## Sus scrofa CAPRIN1 (Cell cycle associated protein 1)

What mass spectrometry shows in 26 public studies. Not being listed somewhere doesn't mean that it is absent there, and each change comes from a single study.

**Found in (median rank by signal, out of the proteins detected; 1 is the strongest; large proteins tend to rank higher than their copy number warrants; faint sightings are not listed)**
- pancreatic ductal organoids: rank 680 of 8300 (1 study)
- skeletal muscle: rank 280 of 780 (1 study)
- IPEC-J2 cells: rank 570 of 2000 (1 study)
- pancreas: rank 1100 of 6500 (2 studies, 820 to 1400)
- granulosa cells: rank 840 of 3700 (2 studies, 330 to 1300)
- liver: rank 1000 of 5600 (1 study)
- IPEC-J2 cells (Sus scrofa with Salmonella enterica): rank 740 of 2100 (1 study)
- stomach pylorus: rank 930 of 3000 (1 study)
- anterior pituitary cells: rank 1400 of 6400 (1 study)
- left ventricle: rank 1300 of 5000 (1 study)
- airway leukocytes: rank 890 of 2400 (1 study)
- left atrium: rank 1300 of 5200 (1 study)
- jejunum (Sus scrofa domesticus with Porcine epidemic diarrhea virus): rank 650 of 1300 (1 study)
- right ventricle: rank 1300 of 5000 (1 study)
- right atrium: rank 1400 of 5200 (1 study)
- peripheral blood mononuclear cells: rank 1100 of 2800 (1 study)
- endometrium: rank 1500 of 5100 (1 study)
- longissimus dorsi muscle: rank 1500 of 5100 (1 study)
- breast: rank 1000 of 2200 (1 study)
- ileum: rank 1200 of 3300 (1 study)
- lung upper lobe: rank 1200 of 2900 (1 study)
- lung lower lobe: rank 1400 of 3200 (1 study)
- cerebral cortex: rank 1600 of 4600 (1 study)
- cecum: rank 1500 of 3500 (1 study)
- lung: rank 1700 of 4200 (2 studies, 990 to 2400)
- fermented sausage (Sus scrofa with Lactococcus lactis): rank 1200 of 1900 (1 study)
- skeletal muscle: rank 1500 of 3000 (1 study)
- kidney: rank 1600 of 3300 (1 study)
- caudate nucleus: rank 2100 of 5100 (1 study)
- distal colon: rank 1700 of 3200 (1 study)
- lung: rank 2100 of 4600 (1 study)
- pituitary gland: rank 2900 of 6400 (1 study)
- heart left ventricle: rank 2200 of 3500 (1 study)

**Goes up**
- PEDV infection vs uninfected control [jejunum of 7-day-old piglets]: 2.1-fold (n=7)

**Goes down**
- 6 months vs 0 months old, small-body Lijiang pigs [longissimus dorsi muscle of small-body Lijiang pigs]: 1.6-fold (n=3)